## Lipid profile of human stomach cancer cell lines

Gastric cancer cell lines from a large cancer cell line encyclopedia were cultured without treatment. Their lipids were extracted with isopropanol and measured by targeted LC-MS on a triple quadrupole instrument in positive ion mode, covering choline phospholipids, sphingomyelins, lysophospholipids, glycerolipids and cholesteryl esters.

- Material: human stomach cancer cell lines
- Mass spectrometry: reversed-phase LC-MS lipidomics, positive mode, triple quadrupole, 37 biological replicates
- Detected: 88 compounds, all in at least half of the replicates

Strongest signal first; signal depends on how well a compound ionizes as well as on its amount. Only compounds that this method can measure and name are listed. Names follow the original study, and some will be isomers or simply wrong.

1. PC 34:1
2. PC 32:1
3. PC 34:2
4. PC 36:2
5. SM 34:1;O2
6. PC 36:1
7. SM 40:1;O2
8. PC 36:4
9. PC 32:0
10. PC 36:3
11. PC 32:2
12. SM with a 24:1 acyl chain
13. SM with a 22:1 acyl chain
14. TG 52:2
15. PC 38:5
16. PC 38:4
17. SM 34:2;O2
18. TG 50:2
19. TG 50:1
20. TG 52:3
21. PC 38:6
22. PC 38:2 [detected in 36 of 37]
23. TG 54:3
24. LPC 16:0
25. CE 18:1 [detected in 36 of 37]
26. LPC 18:0
27. SM with a 14:0 acyl chain
28. TG 52:1 [detected in 36 of 37]
29. LPC 20:3 [detected in 35 of 37]
30. TG 48:2
31. TG 54:2
32. TG 48:1
33. CE 20:4
34. TG 50:3
35. LPC 20:4 [detected in 36 of 37]
36. PC 34:3 [detected in 36 of 37]
37. TG 54:4 [detected in 36 of 37]
38. CE 18:2
39. LPC 18:1
40. TG 54:6 [detected in 36 of 37]
41. SM with a 24:0 acyl chain [detected in 27 of 37]
42. PC 34:4 [detected in 33 of 37]
43. CE 22:6 [detected in 31 of 37]
44. TG 52:4 [detected in 35 of 37]
45. TG 56:8 [detected in 29 of 37]
46. TG 54:5 [detected in 32 of 37]
47. CE 16:1 [detected in 36 of 37]
48. TG 56:3 [detected in 36 of 37]
49. TG 46:1 [detected in 33 of 37]
50. TG 56:6 [detected in 33 of 37]
51. TG 54:7 [detected in 33 of 37]
52. DG 34:2 [detected in 35 of 37]
53. TG 52:5 [detected in 34 of 37]
54. TG 56:7 [detected in 34 of 37]
55. TG 56:5 [detected in 31 of 37]
56. TG 46:2 [detected in 29 of 37]
57. DG 34:1
58. SM with a 18:1 acyl chain
59. SM with a 18:0 acyl chain [detected in 32 of 37]
60. TG 48:0 [detected in 33 of 37]
61. LPE 18:0 [detected in 32 of 37]
62. DG 36:1 [detected in 36 of 37]
63. CE 16:0
64. TG 58:7 [detected in 35 of 37]
65. TG 56:4 [detected in 32 of 37]
66. LPE 22:6 [detected in 36 of 37]
67. TG 48:3 [detected in 32 of 37]
68. TG 58:6
69. TG 54:1 [detected in 22 of 37]
70. TG 56:2 [detected in 29 of 37]
71. TG 58:8 [detected in 35 of 37]
72. CE 20:5 [detected in 36 of 37]
73. TG 50:0 [detected in 25 of 37]
74. CE 20:3 [detected in 33 of 37]
75. TG 46:0 [detected in 26 of 37]
76. PC 40:6 [detected in 23 of 37]
77. DG 36:2 [detected in 32 of 37]
78. CE 18:0 [detected in 32 of 37]
79. LPE 18:1
80. LPC 16:1 [detected in 32 of 37]
81. CE 18:3 [detected in 30 of 37]
82. LPC 22:6 [detected in 28 of 37]
83. LPE 20:4 [detected in 29 of 37]
84. LPE 16:0 [detected in 35 of 37]
85. CE 14:0 [detected in 32 of 37]
86. LPC 14:0 [detected in 27 of 37]
87. SM with a 18:2 acyl chain [detected in 20 of 37]
88. LPC 18:2 [detected in 22 of 37]

PC 34:1 and PC 32:1 give almost equal top signals, and triacylglycerols such as TG 52:2, TG 50:1 and TG 50:2 appear among the upper ranks. Because each lipid class responds differently in positive-mode electrospray, ranks across classes are not amounts.